SM with a 14:0 acyl chain

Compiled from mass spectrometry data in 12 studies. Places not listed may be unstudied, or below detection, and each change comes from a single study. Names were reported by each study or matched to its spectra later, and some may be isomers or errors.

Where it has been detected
blood plasma (Homo sapiens) | 3 studies
breast cancer cell lines (Homo sapiens) | 2 studies
kidney cancer cell lines (Homo sapiens) | 2 studies
liver cancer cell lines (Homo sapiens) | 2 studies
prostate cancer cell lines (Homo sapiens) | 2 studies
stomach cancer cell lines (Homo sapiens) | 2 studies
thyroid cancer cells (Homo sapiens) | 2 studies
urinary tract cancer cells (Homo sapiens) | 2 studies
feces (Homo sapiens) | 2 studies
autonomic ganglia cancer cell lines (Homo sapiens) | 1 study
biliary tract cancer cell lines (Homo sapiens) | 1 study
bone cancer cell lines (Homo sapiens) | 1 study
central nervous system cancer cell lines (Homo sapiens) | 1 study
endometrium cancer cell lines (Homo sapiens) | 1 study
haematopoietic and lymphoid cancer cell lines (Homo sapiens) | 1 study
large intestine cancer cell lines (Homo sapiens) | 1 study
lung cancer cell lines (Homo sapiens) | 1 study
esophagus cancer cell lines (Homo sapiens) | 1 study
ovary cancer cell lines (Homo sapiens) | 1 study
pancreas cancer cell lines (Homo sapiens) | 1 study
pleura cancer cell lines (Homo sapiens) | 1 study
salivary gland cancer cell lines (Homo sapiens) | 1 study
skin cancer cell lines (Homo sapiens) | 1 study
soft tissue cancer cell lines (Homo sapiens) | 1 study
upper aerodigestive tract cancer cell lines (Homo sapiens) | 1 study
AML cell lines (Homo sapiens) | 1 study
B-cell ALL cell lines (Homo sapiens) | 1 study
B-cell lymphoma cell lines (Homo sapiens) | 1 study
CML cell lines (Homo sapiens) | 1 study
Ewing sarcoma cell lines (Homo sapiens) | 1 study
T-cell ALL cell lines (Homo sapiens) | 1 study
T-cell lymphoma cell lines (Homo sapiens) | 1 study
bile duct cancer cell lines (Homo sapiens) | 1 study
chondrosarcoma cell lines (Homo sapiens) | 1 study
colorectal cancer cell lines (Homo sapiens) | 1 study
endometrial cancer cell lines (Homo sapiens) | 1 study
esophageal cancer cell lines (Homo sapiens) | 1 study
giant cell tumor cells (Homo sapiens) | 1 study
glioma cells (Homo sapiens) | 1 study
other leukemia cell lines (Homo sapiens) | 1 study
NSCLC cell lines (Homo sapiens) | 1 study
small cell lung cancer cells (Homo sapiens) | 1 study
Burkitt lymphoma cell lines (Homo sapiens) | 1 study
diffuse large B-cell lymphoma cell lines (Homo sapiens) | 1 study
Hodgkin lymphoma cell lines (Homo sapiens) | 1 study
medulloblastoma cell lines (Homo sapiens) | 1 study
melanoma cell lines (Homo sapiens) | 1 study
mesothelioma cell lines (Homo sapiens) | 1 study
multiple myeloma cells (Homo sapiens) | 1 study
neuroblastoma cell lines (Homo sapiens) | 1 study
osteosarcoma cell lines (Homo sapiens) | 1 study
ovarian cancer cell lines (Homo sapiens) | 1 study
pancreatic cancer cell lines (Homo sapiens) | 1 study
soft tissue sarcoma cells (Homo sapiens) | 1 study
upper aerodigestive cancer cells (Homo sapiens) | 1 study
thyroid (Homo sapiens) | 1 study
umbilical cord blood plasma (Homo sapiens) | 1 study
blood plasma (Mus musculus) | 1 study
blood plasma (Rattus norvegicus) | 1 study
hypothalamus (Rattus norvegicus) | 1 study
kidney (Rattus norvegicus) | 1 study
adrenal gland (Rattus norvegicus) | 1 study
colon (Rattus norvegicus) | 1 study
spleen (Rattus norvegicus) | 1 study
ovary (Rattus norvegicus) | 1 study
lung (Rattus norvegicus) | 1 study
small intestine (Rattus norvegicus) | 1 study
liver (Rattus norvegicus) | 1 study
brown adipose tissue (Rattus norvegicus) | 1 study
white adipose tissue (Rattus norvegicus) | 1 study
vena cava (Rattus norvegicus) | 1 study

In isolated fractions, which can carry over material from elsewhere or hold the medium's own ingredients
HT-29 cells, culture medium (Homo sapiens) | 1 study
Caco-2 cells, culture medium (Homo sapiens) | 1 study

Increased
cardiac puncture plasma of male C57BL/6J mice | high-fat diet vs chow diet | 4.3× (n=8)
portal vein plasma of male C57BL/6J mice | high-fat diet vs chow diet | 4.4× (n=8)